Title: dnaJ (Chaperone protein DnaJ) in Yersinia pestis [Q8ZIM6]

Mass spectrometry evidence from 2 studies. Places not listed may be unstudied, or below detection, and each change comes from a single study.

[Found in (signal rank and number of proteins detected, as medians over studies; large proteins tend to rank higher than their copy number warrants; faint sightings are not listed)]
- cultured cells [no. 140 of 1600 (1 study)]
- flea proventriculus (Yersinia pestis with Xenopsylla cheopis) [no. 490 of 1300 (1 study)]

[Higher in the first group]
- hdfR deletion vs wild type, grown at 37 °C [Yersinia pestis KIM10+ grown in LB broth at 37 °C to mid-exponential phase]: 4x (n=5)